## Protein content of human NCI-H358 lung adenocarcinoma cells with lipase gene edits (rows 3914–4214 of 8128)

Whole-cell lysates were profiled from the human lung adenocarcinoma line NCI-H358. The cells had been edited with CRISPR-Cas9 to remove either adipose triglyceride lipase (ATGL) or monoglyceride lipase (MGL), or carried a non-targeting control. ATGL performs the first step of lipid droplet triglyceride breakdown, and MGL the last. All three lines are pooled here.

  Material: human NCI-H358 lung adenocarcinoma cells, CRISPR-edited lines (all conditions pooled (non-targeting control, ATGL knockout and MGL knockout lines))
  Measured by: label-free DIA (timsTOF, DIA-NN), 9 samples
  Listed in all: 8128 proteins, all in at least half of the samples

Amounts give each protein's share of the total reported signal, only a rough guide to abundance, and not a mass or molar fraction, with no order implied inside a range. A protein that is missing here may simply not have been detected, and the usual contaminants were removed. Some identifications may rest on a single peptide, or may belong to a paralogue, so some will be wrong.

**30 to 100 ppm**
  ACP6 [Q9NPH0]
  HBS1L [Q9Y450]
  MGMT [P16455]
  NAT14 [Q8WUY8]
  NUDT8 [Q8WV74]
  ODR4 [Q5SWX8]
  PBXIP1 [Q96AQ6]
  RBBP6 [Q7Z6E9]
  RNF2 [Q99496]
  SRA1 [Q9HD15]
  SSBP2 [P81877]
  VCPIP1 [Q96JH7]

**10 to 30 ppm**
  ABR [Q12979]
  ACTR10 [Q9NZ32]
  ADGRF1 [Q5T601]
  AGO1 [Q9UL18]
  ALG9 [Q9H6U8]
  AMACR [Q9UHK6]
  ANKRD39 [Q53RE8]
  ANKRD52 [Q8NB46]
  AP1S2 [P56377]
  APIP [Q96GX9]
  ARFGEF2 [Q9Y6D5]
  ARHGAP5 [Q13017]
  ARHGEF12 [Q9NZN5]
  ARID2 [Q68CP9]
  ARIH2 [O95376]
  ARL6IP1 [Q15041]
  ARMC1 [Q9NVT9]
  ARMC6 [Q6NXE6]
  ARMC9 [Q7Z3E5]
  ARMCX3 [Q9UH62]
  ASAP1 [Q9ULH1]
  ASPSCR1 [Q9BZE9]
  ATAD2 [Q6PL18]
  ATP13A1 [Q9HD20]
  AURKA [O14965]
  B3GALT6 [Q96L58]
  B4GAT1 [O43505]
  BABAM2 [Q9NXR7]
  BAZ2A [Q9UIF9]
  BBX [Q8WY36]
  BLM [P54132]
  BMP1 [P13497]
  BOD1L1 [Q8NFC6]
  BORCS5 [Q969J3]
  BRAT1 [Q6PJG6]
  BRCC3 [P46736]
  BSDC1 [Q9NW68]
  C2orf49 [Q9BVC5]
  C5orf22 [Q49AR2]
  CAAP1 [Q9H8G2]
  CARMIL1 [Q5VZK9]
  CARNMT1 [Q8N4J0]
  CARS2 [Q9HA77]
  CBR3 [O75828]
  CBX4 [O00257]
  CC2D1B [Q5T0F9]
  CCDC97 [Q96F63]
  CD63 [P08962]
  CDC37L1 [Q7L3B6]
  CDCA2 [Q69YH5]
  CENPQ [Q7L2Z9]
  CEP250 [Q9BV73]
  CGAS [Q8N884]
  CHAF1B [Q13112]
  CHD1L [Q86WJ1]
  CHMP6 [Q96FZ7]
  CHTF18 [Q8WVB6]
  CHUK [O15111]
  CNOT6L [Q96LI5]
  COG4 [Q9H9E3]
  COG5 [Q9UP83]
  COG6 [Q9Y2V7]
  COG8 [Q96MW5]
  COL18A1 [P39060]
  COX16 [Q9P0S2]
  CPLX1 [O14810]
  CSNK1G3 [Q9Y6M4]
  CTSL [P07711]
  DAAM1 [Q9Y4D1]
  DCAF1 [Q9Y4B6]
  DCAF11 [Q8TEB1]
  DDX19B [Q9UMR2]
  DECR2 [Q9NUI1]
  DERA [Q9Y315]
  DGKE [P52429]
  DHX35 [Q9H5Z1]
  DIP2B [Q9P265]
  DPCD [Q9BVM2]
  EDIL3 [O43854]
  EEA1 [Q15075]
  EHMT1 [Q9H9B1]
  EPDR1 [Q9UM22]
  EPHB4 [P54760]
  ERGIC2 [Q96RQ1]
  ERGIC3 [Q9Y282]
  EXD2 [Q9NVH0]
  EXOC8 [Q8IYI6]
  F8A1 [P23610]
  FIBP [O43427]
  FKBP11 [Q9NYL4]
  FKBP5 [Q13451]
  FNBP4 [Q8N3X1]
  FPGS [Q05932]
  GABPA [Q06546]
  GAN [Q9H2C0]
  GATB [O75879]
  GDAP1 [Q8TB36]
  GOLGA4 [Q13439]
  GPATCH4 [Q5T3I0]
  GRB7 [Q14451]
  GSTT1 [P30711]
  GTF2E1 [P29083]
  GUF1 [Q8N442]
  HAUS5 [O94927]
  HDAC3 [O15379]
  HDDC3 [Q8N4P3]
  HEXIM1 [O94992]
  HLA-B [P01889]
  HMGN4 [O00479]
  HNMT [P50135]
  HSD17B8 [Q92506]
  HSDL1 [Q3SXM5]
  IL1RAP [Q9NPH3]
  INTS14 [Q96SY0]
  IP6K1 [Q92551]
  IRS1 [P35568]
  JAGN1 [Q8N5M9]
  JAK1 [P23458]
  JUN [P05412]
  KAT7 [O95251]
  KATNA1 [O75449]
  KCTD21 [Q4G0X4]
  KGD4 [P82909]
  KIAA2013 [Q8IYS2]
  KIDINS220 [Q9ULH0]
  KIF3B [O15066]
  KIFBP [Q96EK5]
  KIFC1 [Q9BW19]
  KYNU [Q16719]
  LCMT2 [O60294]
  LDLR [P01130]
  LTV1 [Q96GA3]
  M6PR [P20645]
  MAP3K2 [Q9Y2U5]
  MAP3K20 [Q9NYL2]
  MAP3K4 [Q9Y6R4]
  MAPKAPK5 [Q8IW41]
  MARK3 [P27448]
  MARS2 [Q96GW9]
  MB [P02144]
  MB21D2 [Q8IYB1]
  MECP2 [P51608]
  MED17 [Q9NVC6]
  MED30 [Q96HR3]
  MEN1 [O00255]
  MGST3 [O14880]
  MID1 [O15344]
  MLLT1 [Q03111]
  MNAT1 [P51948]
  MOCS3 [O95396]
  MPHOSPH8 [Q99549]
  MPP1 [Q00013]
  MRPL10 [Q7Z7H8]
  MRPL57 [Q9BQC6]
  MRPS18B [Q9Y676]
  MRPS25 [P82663]
  MRPS35 [P82673]
  MT-ND4 [P03905]
  MTA3 [Q9BTC8]
  MTFR1L [Q9H019]
  MTPAP [Q9NVV4]
  MYO10 [Q9HD67]
  MYO5B [Q9ULV0]
  N4BP1 [O75113]
  NAB2 [Q15742]
  NADK2 [Q4G0N4]
  NCBP3 [Q53F19]
  NDUFB5 [O43674]
  NDUFS6 [O75380]
  NEK7 [Q8TDX7]
  NGLY1 [Q96IV0]
  NIPBL [Q6KC79]
  NOC3L [Q8WTT2]
  NR2C2AP [Q86WQ0]
  NR3C1 [P04150]
  NSD3 [Q9BZ95]
  NUDT16 [Q96DE0]
  OXR1 [Q8N573]
  PAXX [Q9BUH6]
  PCID2 [Q5JVF3]
  PFKFB2 [O60825]
  PHKA1 [P46020]
  PIK3C3 [Q8NEB9]
  PIP4K2A [P48426]
  PLEKHA7 [Q6IQ23]
  POLR3A [O14802]
  POP4 [O95707]
  PPP1R35 [Q8TAP8]
  PPP1R9B [Q96SB3]
  PPP4R3B [Q5MIZ7]
  PRPF38B [Q5VTL8]
  PRPF39 [Q86UA1]
  PSME4 [Q14997]
  PSRC1 [Q6PGN9]
  PTER [Q96BW5]
  PTP4A2 [Q12974]
  PTPN9 [P43378]
  PTPRJ [Q12913]
  PYGM [P11217]
  QKI [Q96PU8]
  RAB6D/RAB6C [Q53S08]
  RABGGTB [P53611]
  RALGAPA1 [Q6GYQ0]
  RBBP5 [Q15291]
  RBBP8NL [Q8NC74]
  RBM23 [Q86U06]
  RCE1 [Q9Y256]
  REEP4 [Q9H6H4]
  REL [Q04864]
  RIGI [O95786]
  RIPK1 [Q13546]
  RNASEH2B [Q5TBB1]
  ROCK1 [Q13464]
  RPAP1 [Q9BWH6]
  RPL26L1 [Q9UNX3]
  RSRC2 [Q7L4I2]
  SAP130 [Q9H0E3]
  SEC62 [Q99442]
  SELENOT [P62341]
  SEMA3A [Q14563]
  SENP6 [Q9GZR1]
  SFT2D3 [Q587I9]
  SH2D4A [Q9H788]
  SH3BGRL2 [Q9UJC5]
  SH3BP4 [Q9P0V3]
  SLC25A17 [O43808]
  SLC27A2 [O14975]
  SLC4A7 [Q9Y6M7]
  SLFN13 [Q68D06]
  SMAD5 [Q99717]
  SMARCD1 [Q96GM5]
  SMYD3 [Q9H7B4]
  SNX17 [Q15036]
  SPC25 [Q9HBM1]
  SPDL1 [Q96EA4]
  STBD1 [O95210]
  STK17A [Q9UEE5]
  STX18 [Q9P2W9]
  STX3 [Q13277]
  STXBP1 [P61764]
  SUN1 [O94901]
  SURF1 [Q15526]
  TACO1 [Q9BSH4]
  TAP2 [Q03519]
  TBC1D10A [Q9BXI6]
  TBC1D22A [Q8WUA7]
  TBC1D24 [Q9ULP9]
  TEX30 [Q5JUR7]
  TFB2M [Q9H5Q4]
  THOC7 [Q6I9Y2]
  TIMELESS [Q9UNS1]
  TMED2 [Q15363]
  TMEM192 [Q8IY95]
  TMEM245 [Q9H330]
  TMEM41A [Q96HV5]
  TMEM63A [O94886]
  TMEM70 [Q9BUB7]
  TNPO2 [O14787]
  TOR1A [O14656]
  TRABD [Q9H4I3]
  TRIM26 [Q12899]
  TRIM4 [Q9C037]
  TRIT1 [Q9H3H1]
  TRRAP [Q9Y4A5]
  TSPAN13 [O95857]
  TTF2 [Q9UNY4]
  TXNL4A [P83876]
  TYMS [P04818]
  UBAC2 [Q8NBM4]
  UBE2H [P62256]
  UTP25 [Q68CQ4]
  VIPAS39 [Q9H9C1]
  VPS26B [Q4G0F5]
  VPS33B [Q9H267]
  VPS52 [Q8N1B4]
  VPS53 [Q5VIR6]
  VRK2 [Q86Y07]
  VWA8 [A3KMH1]
  WDR11 [Q9BZH6]
  WDR13 [Q9H1Z4]
  WDR76 [Q9H967]
  WDR89 [Q96FK6]
  WRAP53 [Q9BUR4]
  XAGE1A [Q9HD64]
  XPNPEP3 [Q9NQH7]
  XPO4 [Q9C0E2]
  YY1AP1 [Q9H869]
  ZDHHC20 [Q5W0Z9]
  ZWILCH [Q9H900]